Vim – Vimentin in Cricetulus griseus

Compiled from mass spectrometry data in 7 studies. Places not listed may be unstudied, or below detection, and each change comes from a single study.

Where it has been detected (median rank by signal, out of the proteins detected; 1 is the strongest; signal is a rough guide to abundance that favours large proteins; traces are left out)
CHO-K1GS cells | #3 of 4700 (1 study)
CHO-K1 cells | #23 of 3000 (5 studies, 7 to 440)
CHO cells | #70 of 1100 (1 study)

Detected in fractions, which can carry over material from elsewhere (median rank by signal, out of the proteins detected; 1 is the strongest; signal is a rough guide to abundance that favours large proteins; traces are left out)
CHO cells, culture medium | #16 of 1400 (1 study)